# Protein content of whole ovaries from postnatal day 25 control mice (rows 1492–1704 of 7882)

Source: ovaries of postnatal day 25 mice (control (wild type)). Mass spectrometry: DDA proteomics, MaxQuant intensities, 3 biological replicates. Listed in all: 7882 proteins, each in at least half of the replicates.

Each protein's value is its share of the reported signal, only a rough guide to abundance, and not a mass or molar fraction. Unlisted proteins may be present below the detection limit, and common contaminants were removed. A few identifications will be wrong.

| Gene | Name | Amount (%) | Detected in |
| --- | --- | --- | --- |
| Gnpda1 | Glucosamine-6-phosphate deaminase 1 | 0.013 | 3/3 |
| Wasf2 | Actin-binding protein WASF2 | 0.013 | 3/3 |
| Wdr82 | WD repeat-containing protein 82 | 0.013 | 3/3 |
| Xrcc5 | X-ray repair cross-complementing protein 5 | 0.013 | 3/3 |
| Hsd11b2 | 11-beta-hydroxysteroid dehydrogenase type 2 | 0.013 | 3/3 |
| Rnpep | Aminopeptidase B | 0.013 | 3/3 |
| Ogfr | Opioid growth factor receptor | 0.013 | 3/3 |
| Nat10 | RNA cytidine acetyltransferase | 0.013 | 3/3 |
| Naga | Alpha-N-acetylgalactosaminidase | 0.013 | 3/3 |
| Dpp3 | Dipeptidyl peptidase 3 | 0.013 | 3/3 |
| Cd2ap | CD2-associated protein | 0.013 | 3/3 |
| Naxd | ATP-dependent (S)-NAD(P)H-hydrate dehydratase | 0.013 | 3/3 |
| Plaa | Phospholipase A-2-activating protein | 0.013 | 3/3 |
| Echdc2 | Enoyl-CoA hydratase domain-containing protein 2, mitochondrial | 0.013 | 3/3 |
| Clic4 | Chloride intracellular channel protein 4 | 0.013 | 3/3 |
| Wdr77 | Methylosome protein WDR77 | 0.013 | 3/3 |
| Anpep | Aminopeptidase N | 0.013 | 3/3 |
| Poldip3 | Polymerase delta-interacting protein 3 | 0.013 | 3/3 |
| Dpy30 | Protein dpy-30 homolog | 0.013 | 3/3 |
| Nploc4 | Nuclear protein localization protein 4 homolog | 0.013 | 3/3 |
| Paox | Peroxisomal N(1)-acetyl-spermine/spermidine oxidase | 0.013 | 3/3 |
| Ppie | Peptidyl-prolyl cis-trans isomerase E | 0.013 | 3/3 |
| Plin2 | Perilipin-2 | 0.013 | 3/3 |
| Uggt1 | UDP-glucose:glycoprotein glucosyltransferase 1 | 0.013 | 3/3 |
| Dnajc11 | DnaJ homolog subfamily C member 11 | 0.013 | 3/3 |
| Itih5 | Inter-alpha-trypsin inhibitor heavy chain H5 | 0.013 | 3/3 |
| Ndufaf2 | NADH dehydrogenase [ubiquinone] 1 alpha subcomplex assembly factor 2 | 0.013 | 3/3 |
| Asl | Argininosuccinate lyase | 0.013 | 3/3 |
| Aamdc | Mth938 domain-containing protein | 0.013 | 3/3 |
| Nt5c3b | 7-methylguanosine phosphate-specific 5'-nucleotidase | 0.013 | 3/3 |
| Cpq | Carboxypeptidase Q | 0.013 | 3/3 |
| Timm9 | Mitochondrial import inner membrane translocase subunit Tim9 | 0.013 | 3/3 |
| Adsl | Adenylosuccinate lyase | 0.013 | 3/3 |
| Foxl2 | Forkhead box protein L2 | 0.013 | 3/3 |
| Ppp1r7 | Protein phosphatase 1 regulatory subunit 7 | 0.013 | 3/3 |
| Ttll12 | Tubulin--tyrosine ligase-like protein 12 | 0.013 | 3/3 |
| Stoml2 | Stomatin-like protein 2, mitochondrial | 0.013 | 3/3 |
| Smc4 | Structural maintenance of chromosomes protein 4 | 0.013 | 3/3 |
| Cggbp1 | CGG triplet repeat-binding protein 1 | 0.013 | 3/3 |
| Exosc7 | Exosome complex exonuclease RRP42 | 0.013 | 3/3 |
| Adpgk | ADP-dependent glucokinase | 0.013 | 3/3 |
| Enah | Protein enabled homolog | 0.013 | 3/3 |
| Grcc10 | Protein C10 | 0.012 | 3/3 |
| Gorasp2 | Golgi reassembly-stacking protein 2 | 0.012 | 3/3 |
| Myl3 | Myosin light chain 3 | 0.012 | 2/3 |
| Shmt1 | Serine hydroxymethyltransferase, cytosolic | 0.012 | 3/3 |
| Sart3 | Spliceosome associated factor 3, U4/U6 recycling protein | 0.012 | 3/3 |
| Ighg | Ig gamma-2A chain C region, A allele | 0.012 | 3/3 |
| Naalad2 | N-acetylated-alpha-linked acidic dipeptidase 2 | 0.012 | 3/3 |
| Selenoh | Selenoprotein H | 0.012 | 3/3 |
| Mdp1 | Magnesium-dependent phosphatase 1 | 0.012 | 3/3 |
| Prkcd | Protein kinase C delta type | 0.012 | 3/3 |
| Arpc3 | Actin-related protein 2/3 complex subunit 3 | 0.012 | 3/3 |
| Mthfd1l | Monofunctional C1-tetrahydrofolate synthase, mitochondrial | 0.012 | 3/3 |
| Cpt2 | Carnitine O-palmitoyltransferase 2, mitochondrial | 0.012 | 3/3 |
| Papss1 | Bifunctional 3'-phosphoadenosine 5'-phosphosulfate synthase 1 | 0.012 | 3/3 |
| Vasp | Vasodilator-stimulated phosphoprotein | 0.012 | 3/3 |
| Ppa2 | Inorganic pyrophosphatase 2, mitochondrial | 0.012 | 3/3 |
| Nucb2 | Nucleobindin-2 | 0.012 | 3/3 |
| Sdhd | Succinate dehydrogenase [ubiquinone] cytochrome b small subunit, mitochondrial | 0.012 | 3/3 |
| Sfxn1 | Sideroflexin-1 | 0.012 | 3/3 |
| Tars1 | Threonine--tRNA ligase 1, cytoplasmic | 0.012 | 3/3 |
| Swi5 | DNA repair protein SWI5 homolog | 0.012 | 3/3 |
| Acp2 | Lysosomal acid phosphatase | 0.012 | 3/3 |
| Sparc | SPARC | 0.012 | 3/3 |
| Ubxn1 | UBX domain-containing protein 1 | 0.012 | 3/3 |
| Mcam | Cell surface glycoprotein MUC18 | 0.012 | 3/3 |
| Hdac1 | Histone deacetylase 1 | 0.012 | 3/3 |
| Smpd2 | Sphingomyelin phosphodiesterase 2 | 0.012 | 3/3 |
| Nae1 | NEDD8-activating enzyme E1 regulatory subunit | 0.012 | 3/3 |
| Dstyk | Dual serine/threonine and tyrosine protein kinase | 0.012 | 3/3 |
| Cdk4 | Cyclin-dependent kinase 4 | 0.012 | 3/3 |
| Parva | Alpha-parvin | 0.012 | 3/3 |
| Apeh | Acylamino-acid-releasing enzyme | 0.012 | 3/3 |
| Smarcad1 | SWI/SNF-related matrix-associated actin-dependent regulator of chromatin subfamily A containing DEAD/H box 1 | 0.012 | 3/3 |
| Cpne3 | Copine-3 | 0.012 | 3/3 |
| Pmpca | Mitochondrial-processing peptidase subunit alpha | 0.012 | 3/3 |
| Abhd14b | Putative protein-lysine deacylase ABHD14B | 0.012 | 3/3 |
| Tm9sf2 | Transmembrane 9 superfamily member 2 | 0.012 | 3/3 |
| Ik | Protein Red | 0.012 | 3/3 |
| Bcl7c | B-cell CLL/lymphoma 7 protein family member C | 0.012 | 3/3 |
| Slc25a24 | Mitochondrial adenyl nucleotide antiporter SLC25A24 | 0.012 | 3/3 |
| Ap3s1 | AP-3 complex subunit sigma-1 | 0.012 | 3/3 |
| Trmt112 | Multifunctional methyltransferase subunit TRM112-like protein | 0.012 | 3/3 |
| Plpbp | Pyridoxal phosphate homeostasis protein | 0.012 | 3/3 |
| Plod1 | Procollagen-lysine,2-oxoglutarate 5-dioxygenase 1 | 0.012 | 3/3 |
| Uso1 | General vesicular transport factor p115 | 0.012 | 3/3 |
| Ndufb10 | NADH dehydrogenase [ubiquinone] 1 beta subcomplex subunit 10 | 0.012 | 3/3 |
| Tmod3 | Tropomodulin-3 | 0.012 | 3/3 |
| Nudt3 | Diphosphoinositol polyphosphate phosphohydrolase 1 | 0.012 | 3/3 |
| Ddx50 | ATP-dependent RNA helicase DDX50 | 0.012 | 3/3 |
| Pfkl | ATP-dependent 6-phosphofructokinase, liver type | 0.012 | 3/3 |
| As3mt | Arsenite methyltransferase | 0.012 | 3/3 |
| Dnajb11 | DnaJ homolog subfamily B member 11 | 0.012 | 3/3 |
| Akt1 | RAC-alpha serine/threonine-protein kinase | 0.012 | 3/3 |
| Naa50 | N-alpha-acetyltransferase 50 | 0.012 | 3/3 |
| Rbm42 | RNA-binding protein 42 | 0.012 | 3/3 |
| Ppif | Peptidyl-prolyl cis-trans isomerase F, mitochondrial | 0.012 | 3/3 |
| Nif3l1 | NIF3-like protein 1 | 0.012 | 3/3 |
| Rpl14 | Large ribosomal subunit protein eL14 | 0.012 | 3/3 |
| Calcoco1 | Calcium-binding and coiled-coil domain-containing protein 1 | 0.012 | 3/3 |
| Fip1l1 | Pre-mRNA 3'-end-processing factor FIP1 | 0.012 | 3/3 |
| Rabgap1 | Rab GTPase-activating protein 1 | 0.012 | 3/3 |
| Tm9sf3 | Transmembrane 9 superfamily member 3 | 0.012 | 3/3 |
| Itih4 | Inter alpha-trypsin inhibitor, heavy chain 4 | 0.012 | 3/3 |
| Ntaq1 | Protein N-terminal glutamine amidohydrolase | 0.012 | 3/3 |
| Nid2 | Nidogen-2 | 0.012 | 3/3 |
| Wbp2 | WW domain-binding protein 2 | 0.012 | 3/3 |
| Ado | 2-aminoethanethiol dioxygenase | 0.012 | 3/3 |
| Ddx21 | Nucleolar RNA helicase 2 | 0.012 | 3/3 |
| Ubap2 | Ubiquitin-associated protein 2 | 0.012 | 3/3 |
| Rangap1 | Ran GTPase-activating protein 1 | 0.012 | 3/3 |
| Tmem263 | Transmembrane protein 263 | 0.012 | 3/3 |
| Pnn | Pinin | 0.012 | 3/3 |
| Cdc5l | Cell division cycle 5-like protein | 0.012 | 3/3 |
| Igfbp7 | Insulin-like growth factor-binding protein 7 | 0.012 | 3/3 |
| Tjp1 | Tight junction protein 1 | 0.012 | 3/3 |
| Hibadh | 3-hydroxyisobutyrate dehydrogenase, mitochondrial | 0.012 | 3/3 |
| Ythdf2 | YTH domain-containing family protein 2 | 0.012 | 3/3 |
| Ubfd1 | Ubiquitin domain-containing protein UBFD1 | 0.012 | 3/3 |
| Dpep1 | Dipeptidase 1 | 0.012 | 3/3 |
| Ctsa | Lysosomal protective protein | 0.012 | 3/3 |
| Isg15 | Ubiquitin-like protein ISG15 | 0.012 | 3/3 |
| Dync1li2 | Cytoplasmic dynein 1 light intermediate chain 2 | 0.012 | 3/3 |
| Zranb2 | Zinc finger Ran-binding domain-containing protein 2 | 0.012 | 3/3 |
| Ranbp3 | Ran-binding protein 3 | 0.012 | 3/3 |
| Pakap | PALM2-AKAP2 fusion protein | 0.012 | 3/3 |
| Rrm1 | Ribonucleoside-diphosphate reductase large subunit | 0.012 | 3/3 |
| Iah1 | Isoamyl acetate-hydrolyzing esterase 1 homolog | 0.012 | 3/3 |
| Bpnt1 | 3'(2'),5'-bisphosphate nucleotidase 1 | 0.012 | 3/3 |
| Ubxn6 | UBX domain-containing protein 6 | 0.012 | 3/3 |
| Hdhd2 | Haloacid dehalogenase-like hydrolase domain-containing protein 2 | 0.012 | 3/3 |
| Lxn | Latexin | 0.012 | 3/3 |
| Zar1 | Zygote arrest protein 1 | 0.012 | 3/3 |
| Gps1 | COP9 signalosome complex subunit 1 | 0.012 | 3/3 |
| Cep170 | Centrosomal protein of 170 kDa | 0.012 | 3/3 |
| Usp7 | Ubiquitin carboxyl-terminal hydrolase 7 | 0.012 | 3/3 |
| Arhgef7 | Rho guanine nucleotide exchange factor 7 | 0.012 | 3/3 |
| Mapk3 | Mitogen-activated protein kinase 3 | 0.012 | 3/3 |
| Tmed1 | Transmembrane emp24 domain-containing protein 1 | 0.012 | 3/3 |
| Adi1 | Acireductone dioxygenase | 0.012 | 3/3 |
| Ass1 | Argininosuccinate synthase | 0.012 | 3/3 |
| Phldb1 | Pleckstrin homology-like domain family B member 1 | 0.012 | 3/3 |
| Hexb | Beta-hexosaminidase subunit beta | 0.012 | 3/3 |
| Gpc4 | Glypican-4 | 0.012 | 3/3 |
| Cops2 | COP9 signalosome complex subunit 2 | 0.012 | 3/3 |
| Cdh2 | Cadherin-2 | 0.012 | 3/3 |
| Pex14 | Peroxisomal membrane protein PEX14 | 0.012 | 3/3 |
| Xrcc1 | DNA repair protein XRCC1 | 0.012 | 3/3 |
| Rpl28 | Large ribosomal subunit protein eL28 | 0.012 | 3/3 |
| Colgalt1 | Procollagen galactosyltransferase 1 | 0.011 | 3/3 |
| Ubl5 | Ubiquitin-like protein 5 | 0.011 | 3/3 |
| Hs2st1 | Heparan sulfate 2-O-sulfotransferase 1 | 0.011 | 3/3 |
| Sec23ip | SEC23-interacting protein | 0.011 | 3/3 |
| Eif2b4 | Translation initiation factor eIF2B subunit delta | 0.011 | 3/3 |
| Lgalsl | Galectin-related protein | 0.011 | 3/3 |
| Tubg1 | Tubulin gamma-1 chain | 0.011 | 3/3 |
| Ndufb1 | NADH dehydrogenase [ubiquinone] 1 beta subcomplex subunit 1 | 0.011 | 3/3 |
| Bola2 | BolA-like protein 2 | 0.011 | 3/3 |
| Ly75 | Lymphocyte antigen 75 | 0.011 | 3/3 |
| Sgpl1 | Sphingosine-1-phosphate lyase 1 | 0.011 | 3/3 |
| Adnp | Activity-dependent neuroprotector homeobox protein | 0.011 | 3/3 |
| Ncapd2 | Condensin complex subunit 1 | 0.011 | 3/3 |
| Rnaset2a | Ribonuclease T2-A | 0.011 | 3/3 |
| Mars1 | Methionine--tRNA ligase, cytoplasmic | 0.011 | 3/3 |
| Lima1 | LIM domain and actin-binding protein 1 | 0.011 | 3/3 |
| Atp5mk | ATP synthase F(0) complex subunit k, mitochondrial | 0.011 | 3/3 |
| Ptpn11 | Tyrosine-protein phosphatase non-receptor type 11 | 0.011 | 3/3 |
| Pgm5 | Phosphoglucomutase-like protein 5 | 0.011 | 3/3 |
| Fhl2 | Four and a half LIM domains protein 2 | 0.011 | 3/3 |
| Lnpep | Leucyl-cystinyl aminopeptidase | 0.011 | 3/3 |
| Timm50 | Mitochondrial import inner membrane translocase subunit TIM50 | 0.011 | 3/3 |
| Gpx3 | Glutathione peroxidase 3 | 0.011 | 3/3 |
| Ppp6c | Serine/threonine-protein phosphatase 6 catalytic subunit | 0.011 | 3/3 |
| Rbbp4 | Histone-binding protein RBBP4 | 0.011 | 3/3 |
| Strn | Striatin | 0.011 | 3/3 |
| Naa15 | N-alpha-acetyltransferase 15, NatA auxiliary subunit | 0.011 | 3/3 |
| Anxa11 | Annexin A11 | 0.011 | 3/3 |
| Ptpa | Serine/threonine-protein phosphatase 2A activator | 0.011 | 3/3 |
| Msi2 | RNA-binding protein Musashi homolog 2 | 0.011 | 3/3 |
| Sdhc | Succinate dehydrogenase cytochrome b560 subunit, mitochondrial | 0.011 | 3/3 |
| Chmp3 | Charged multivesicular body protein 3 | 0.011 | 3/3 |
| Echdc3 | Enoyl-CoA hydratase domain-containing protein 3, mitochondrial | 0.011 | 3/3 |
| Ube2g1 | Ubiquitin-conjugating enzyme E2 G1 | 0.011 | 3/3 |
| Fdps | Farnesyl pyrophosphate synthase | 0.011 | 3/3 |
| Fahd2a | Oxaloacetate tautomerase Fahd2a, mitochondrial | 0.011 | 3/3 |
| Eif3m | Eukaryotic translation initiation factor 3 subunit M | 0.011 | 3/3 |
| Cltb | Clathrin light chain B | 0.011 | 3/3 |
| Hnrnph2 | Heterogeneous nuclear ribonucleoprotein H2 | 0.011 | 3/3 |
| Sf3b5 | Splicing factor 3B subunit 5 | 0.011 | 3/3 |
| Znrd2 | Protein ZNRD2 | 0.011 | 3/3 |
| Farsa | Phenylalanine--tRNA ligase alpha subunit | 0.011 | 3/3 |
| Mov10 | Putative helicase MOV-10 | 0.011 | 3/3 |
| Cog6 | Conserved oligomeric Golgi complex subunit 6 | 0.011 | 3/3 |
| Mix23 | Protein MIX23 | 0.011 | 3/3 |
| Polr2c | DNA-directed RNA polymerase II subunit RPB3 | 0.011 | 3/3 |
| Dag1 | Dystroglycan 1 | 0.011 | 3/3 |
| Tspo | Translocator protein | 0.011 | 3/3 |
| Tle1 | Transducin-like enhancer protein 1 | 0.011 | 3/3 |
| Ambp | Protein AMBP | 0.011 | 3/3 |
| Palld | Palladin | 0.011 | 3/3 |
| Nipsnap1 | Protein NipSnap homolog 1 | 0.011 | 3/3 |
| Rbm17 | Splicing factor 45 | 0.011 | 3/3 |
| Tra2a | Transformer-2 protein homolog alpha | 0.011 | 3/3 |
| Myof | Myoferlin | 0.011 | 3/3 |
| Wdr5 | WD repeat-containing protein 5 | 0.011 | 3/3 |
| Hsd17b8 | (3R)-3-hydroxyacyl-CoA dehydrogenase | 0.011 | 3/3 |
| Ermp1 | Endoplasmic reticulum metallopeptidase 1 | 0.011 | 3/3 |
| Nup210 | Nuclear pore membrane glycoprotein 210 | 0.011 | 3/3 |
| Stk24 | Serine/threonine-protein kinase 24 | 0.011 | 3/3 |
| Csnk2a1 | Casein kinase II subunit alpha | 0.011 | 3/3 |
| Uqcrh | Cytochrome b-c1 complex subunit 6, mitochondrial | 0.011 | 3/3 |
| Cwc15 | Spliceosome-associated protein CWC15 homolog | 0.011 | 3/3 |